# FGL1 (Fibrinogen like 1) in Sus scrofa [A0A286ZYQ3]

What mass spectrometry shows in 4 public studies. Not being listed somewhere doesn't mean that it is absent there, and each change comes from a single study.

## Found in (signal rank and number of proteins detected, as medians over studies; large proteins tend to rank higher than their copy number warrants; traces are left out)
* blood plasma: no. 140 of 1000 (1 study)
* liver: no. 3300 of 5600 (1 study)

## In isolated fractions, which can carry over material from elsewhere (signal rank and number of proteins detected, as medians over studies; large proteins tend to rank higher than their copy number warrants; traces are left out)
* blood plasma, depleted of abundant proteins: no. 140 of 1100 (1 study)
* seminal plasma, extracellular vesicles: no. 160 of 1200 (1 study)